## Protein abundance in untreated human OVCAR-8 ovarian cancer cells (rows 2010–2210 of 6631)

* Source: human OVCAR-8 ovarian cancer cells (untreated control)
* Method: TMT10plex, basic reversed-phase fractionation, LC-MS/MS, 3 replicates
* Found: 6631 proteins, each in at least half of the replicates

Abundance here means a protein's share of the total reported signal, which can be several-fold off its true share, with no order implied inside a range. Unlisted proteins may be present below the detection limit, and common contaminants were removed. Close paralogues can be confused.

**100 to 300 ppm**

| gene name | name |
| --- | --- |
| AAMP | Angio-associated migratory cell protein |
| ABCD3 | ATP-binding cassette sub-family D member 3 |
| ADD1 | Alpha-adducin |
| AHCYL1 | S-adenosylhomocysteine hydrolase-like protein 1 |
| AK1 | Adenylate kinase isoenzyme 1 |
| AK3 | GTP:AMP phosphotransferase AK3, mitochondrial |
| ALDH5A1 | Succinate-semialdehyde dehydrogenase, mitochondrial |
| ANKRD13A | Ankyrin repeat domain-containing protein 13A |
| ARID4B | AT-rich interactive domain-containing protein 4B |
| ARPC4 | Actin-related protein 2/3 complex subunit 4 |
| ASL | Argininosuccinate lyase |
| ATP6V1B2/ATP6V1B1 | V-type proton ATPase subunit B, brain isoform |
| AURKA | Aurora kinase A |
| BLVRB | Flavin reductase (NADPH) |
| BNIP1 | Vesicle transport protein SEC20 |
| BRDT/BRD4 | Bromodomain testis-specific protein |
| C9orf78 | Splicing factor C9orf78 |
| CAMSAP1 | Calmodulin-regulated spectrin-associated protein 1 |
| CARMIL1 | F-actin-uncapping protein LRRC16A |
| CC2D1B | Coiled-coil and C2 domain-containing protein 1B |
| CDC20 | Cell division cycle protein 20 homolog |
| CDC42BPA | Serine/threonine-protein kinase MRCK alpha |
| CHMP4BP1/CHMP4B | Putative charged multivesicular body protein 4B-like protein CHMP4BP1 |
| CNOT2 | CCR4-NOT transcription complex subunit 2 |
| COG1 | Conserved oligomeric Golgi complex subunit 1 |
| COPE | Coatomer subunit epsilon |
| COX4I1 | Cytochrome c oxidase subunit 4 isoform 1, mitochondrial |
| COX6B1 | Cytochrome c oxidase subunit 6B1 |
| CPSF7 | Cleavage and polyadenylation specificity factor subunit 7 |
| CRK | Adapter molecule crk |
| CRKL | Crk-like protein |
| CT45A10/CT45A2/CT45A8/… | Cancer/testis antigen family 45 member A10 |
| CTBP2 | C-terminal-binding protein 2 |
| CTSC | Dipeptidyl peptidase 1 |
| CUTC | Copper homeostasis protein cutC homolog |
| CWF19L1 | CWF19-like protein 1 |
| CYB5R4 | Cytochrome b5 reductase 4 |
| DAP3 | Small ribosomal subunit protein mS29 |
| DDX41 | Probable ATP-dependent RNA helicase DDX41 |
| DDX50 | ATP-dependent RNA helicase DDX50 |
| DDX52 | Probable ATP-dependent RNA helicase DDX52 |
| DECR1 | 2,4-dienoyl-CoA reductase [(3E)-enoyl-CoA-producing], mitochondrial |
| DEF6 | Differentially expressed in FDCP 6 homolog |
| DHCR24 | Delta(24)-sterol reductase |
| DHX37 | Probable ATP-dependent RNA helicase DHX37 |
| DNAJA3 | DnaJ homolog subfamily A member 3, mitochondrial |
| DNAJB11 | DnaJ homolog subfamily B member 11 |
| DNAJC1 | DnaJ homolog subfamily C member 1 |
| ECE1 | Endothelin-converting enzyme 1 |
| EEF1E1 | Eukaryotic translation elongation factor 1 epsilon-1 |
| EFNB1 | Ephrin-B1 |
| ENSA | Alpha-endosulfine |
| EPB41L5 | Band 4.1-like protein 5 |
| ERCC3 | General transcription and DNA repair factor IIH helicase/translocase subunit XPB |
| ESF1 | ESF1 homolog |
| EXOSC3 | Exosome complex component RRP40 |
| EXOSC8 | Exosome complex component RRP43 |
| FAM111B | Serine protease FAM111B |
| FAM136A | Protein FAM136A |
| FNBP1 | Formin-binding protein 1 |
| GABPA | GA-binding protein alpha chain |
| GALE | UDP-glucose 4-epimerase |
| GCLM | Glutamate--cysteine ligase regulatory subunit |
| GLG1 | Golgi apparatus protein 1 |
| GMDS | GDP-mannose 4,6 dehydratase |
| GNAI3 | Guanine nucleotide-binding protein G(i) subunit alpha-3 |
| GNAZ/GNA11/GNA14 | Guanine nucleotide-binding protein G(z) subunit alpha |
| GNB2 | Guanine nucleotide-binding protein G(I)/G(S)/G(T) subunit beta-2 |
| GPX1 | Glutathione peroxidase 1 |
| GRB2 | Growth factor receptor-bound protein 2 |
| H1-10 | Histone H1.10 |
| HMCES | Abasic site processing protein HMCES |
| HSPBP1 | Hsp70-binding protein 1 |
| IDI1 | Isopentenyl-diphosphate Delta-isomerase 1 |
| ILKAP | Integrin-linked kinase-associated serine/threonine phosphatase 2C |
| IMUP | Immortalization up-regulated protein |
| INTS12 | Integrator complex subunit 12 |
| JMJD1C | Probable JmjC domain-containing histone demethylation protein 2C |
| KIF20B | Kinesin-like protein KIF20B |
| KLC2 | Kinesin light chain 2 |
| KMT2A | Histone-lysine N-methyltransferase 2A |
| LARP4 | La-related protein 4 |
| MACROH2A2 | Core histone macro-H2A.2 |
| MAK16 | Protein MAK16 homolog |
| MAP1S | Microtubule-associated protein 1S |
| MAP2K3/MAP2K6 | Dual specificity mitogen-activated protein kinase kinase 3 |
| MAP7/MAP7D1 | Ensconsin |
| MAP7D3 | MAP7 domain-containing protein 3 |
| MAPRE2 | Microtubule-associated protein RP/EB family member 2 |
| MCMBP | Mini-chromosome maintenance complex-binding protein |
| MCTS1 | Malignant T-cell-amplified sequence 1 |
| MECR | Enoyl-[acyl-carrier-protein] reductase, mitochondrial |
| MEN1 | Menin |
| MKLN1 | Muskelin |
| MLH1 | DNA mismatch repair protein Mlh1 |
| MORF4L2 | Mortality factor 4-like protein 2 |
| MRPL12 | Large ribosomal subunit protein bL12m |
| MRPL15 | Large ribosomal subunit protein uL15m |
| MTO1 | 5-taurinomethyluridine-[tRNA] synthase subunit MTO1, mitochondrial |
| MTPAP | Poly(A) RNA polymerase, mitochondrial |
| NCAPD3 | Condensin-2 complex subunit D3 |
| NCDN | Neurochondrin |
| NDE1 | Nuclear distribution protein nudE homolog 1 |
| NDUFV2 | NADH dehydrogenase [ubiquinone] flavoprotein 2, mitochondrial |
| NECAP2 | Adaptin ear-binding coat-associated protein 2 |
| NELFA | Negative elongation factor A |
| NHERF2 | Na(+)/H(+) exchange regulatory cofactor NHE-RF2 |
| NIP7 | 60S ribosome subunit biogenesis protein NIP7 homolog |
| NUCB1 | Nucleobindin-1 |
| NUDT21 | Cleavage and polyadenylation specificity factor subunit 5 |
| NUDT5 | ADP-sugar pyrophosphatase |
| NUP62 | Nuclear pore glycoprotein p62 |
| OBI1 | ORC ubiquitin ligase 1 |
| ORC3 | Origin recognition complex subunit 3 |
| OSBPL11 | Oxysterol-binding protein-related protein 11 |
| PABPN1/PABPN1L | Polyadenylate-binding protein 2 |
| PCK1/PCK2 | Phosphoenolpyruvate carboxykinase, cytosolic [GTP] |
| PDCD5 | Programmed cell death protein 5 |
| PDHX | Pyruvate dehydrogenase protein X component, mitochondrial |
| PFKL | ATP-dependent 6-phosphofructokinase, liver type |
| PHAX | Phosphorylated adapter RNA export protein |
| PIP4K2B | Phosphatidylinositol 5-phosphate 4-kinase type-2 beta |
| PIR | Pirin |
| PLEKHA2 | Pleckstrin homology domain-containing family A member 2 |
| PLIN2 | Perilipin-2 |
| PLRG1 | Pleiotropic regulator 1 |
| PPP1R13L | RelA-associated inhibitor |
| PPP6C | Serine/threonine-protein phosphatase 6 catalytic subunit |
| PRKCB/PRKCA | Protein kinase C beta type |
| PRXL2A | Peroxiredoxin-like 2A |
| PSMB2 | Proteasome subunit beta type-2 |
| PSMG2 | Proteasome assembly chaperone 2 |
| PTRHD1 | Putative peptidyl-tRNA hydrolase PTRHD1 |
| QNG1 | Queuosine 5'-phosphate N-glycosylase/hydrolase |
| RAB12 | Ras-related protein Rab-12 |
| RABEP1 | Rab GTPase-binding effector protein 1 |
| RABGEF1 | Rab5 GDP/GTP exchange factor |
| RALA | Ras-related protein Ral-A |
| RAVER1 | Ribonucleoprotein PTB-binding 1 |
| RBBP4 | Histone-binding protein RBBP4 |
| RELA | Transcription factor p65 |
| RGS10 | Regulator of G-protein signaling 10 |
| RPL36A | Large ribosomal subunit protein eL42 |
| RPRD1B | Regulation of nuclear pre-mRNA domain-containing protein 1B |
| RPS6KB1 | Ribosomal protein S6 kinase beta-1 |
| SCAF11 | Protein SCAF11 |
| SDAD1 | Protein SDA1 homolog |
| SF3A2 | Splicing factor 3A subunit 2 |
| SF3B6 | Splicing factor 3B subunit 6 |
| SLAIN2 | SLAIN motif-containing protein 2 |
| SLC16A1 | Monocarboxylate transporter 1 |
| SLC25A11 | Mitochondrial 2-oxoglutarate/malate carrier protein |
| SLC7A1 | High affinity cationic amino acid transporter 1 |
| SMURF2 | E3 ubiquitin-protein ligase SMURF2 |
| SNAP29 | Synaptosomal-associated protein 29 |
| SNX9 | Sorting nexin-9 |
| SP1 | Transcription factor Sp1 |
| SP100 | Nuclear autoantigen Sp-100 |
| SPART | Spartin |
| SRC | Proto-oncogene tyrosine-protein kinase Src |
| SREK1 | Splicing regulatory glutamine/lysine-rich protein 1 |
| SRSF7 | Serine/arginine-rich splicing factor 7 |
| SRSF9 | Serine/arginine-rich splicing factor 9 |
| SSR1 | Translocon-associated protein subunit alpha |
| SYNRG | Synergin gamma |
| TACO1 | Translational activator of cytochrome c oxidase 1 |
| TECR | Very-long-chain enoyl-CoA reductase |
| TELO2 | Telomere length regulation protein TEL2 homolog |
| TEX2 | Testis-expressed protein 2 |
| TFAM | Transcription factor A, mitochondrial |
| TFAP4 | Transcription factor AP-4 |
| THG1L | Probable tRNA(His) guanylyltransferase |
| THOC5 | THO complex subunit 5 |
| THUMPD1 | THUMP domain-containing protein 1 |
| TNC | Tenascin |
| TRMT1 | tRNA (guanine(26)-N(2))-dimethyltransferase |
| TRMT10C | tRNA methyltransferase 10 homolog C |
| TRMT5 | tRNA (guanine(37)-N(1))-methyltransferase |
| TST | Thiosulfate sulfurtransferase |
| TTC27 | Tetratricopeptide repeat protein 27 |
| TTF2 | Transcription termination factor 2 |
| TUBGCP2 | Gamma-tubulin complex component 2 |
| TWF1 | Twinfilin-1 |
| TXN2 | Thioredoxin, mitochondrial |
| UBLCP1 | Ubiquitin-like domain-containing CTD phosphatase 1 |
| UBXN4 | UBX domain-containing protein 4 |
| UFD1 | Ubiquitin recognition factor in ER-associated degradation protein 1 |
| URB2 | Unhealthy ribosome biogenesis protein 2 homolog |
| USP48 | Ubiquitin carboxyl-terminal hydrolase 48 |
| UTP6 | U3 small nucleolar RNA-associated protein 6 homolog |
| VPS36 | Vacuolar protein-sorting-associated protein 36 |
| VPS4B | Vacuolar protein sorting-associated protein 4B |
| VTA1 | Vacuolar protein sorting-associated protein VTA1 homolog |
| XRCC1 | DNA repair protein XRCC1 |
| XRN1 | 5'-3' exoribonuclease 1 |
| YME1L1 | ATP-dependent zinc metalloprotease YME1L1 |
| YY1/ZFP42 | Transcriptional repressor protein YY1 |
| ZC2HC1A | Zinc finger C2HC domain-containing protein 1A |
| ZFYVE19 | Abscission/NoCut checkpoint regulator |
| ZNF326 | DBIRD complex subunit ZNF326 |
| ZWINT | Outer kinetochore KNL1 complex subunit ZWINT |